== Aedes aegypti 5569515, Ubiquitin thioesterase ==

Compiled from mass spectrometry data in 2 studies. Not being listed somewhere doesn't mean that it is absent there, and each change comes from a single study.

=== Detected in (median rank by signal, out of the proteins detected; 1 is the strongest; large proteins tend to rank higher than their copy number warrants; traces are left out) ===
- Aag-2 cells	#420 of 1400 (1 study)
- Aag-2 cells (Aedes aegypti with Chikungunya virus)	#420 of 1300 (1 study)
- testis (Aedes aegypti with Wolbachia pipientis)	#660 of 2400 (1 study)

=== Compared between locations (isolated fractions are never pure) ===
- early embryo vs testis [Aedes aegypti]: 12× lower (n=3)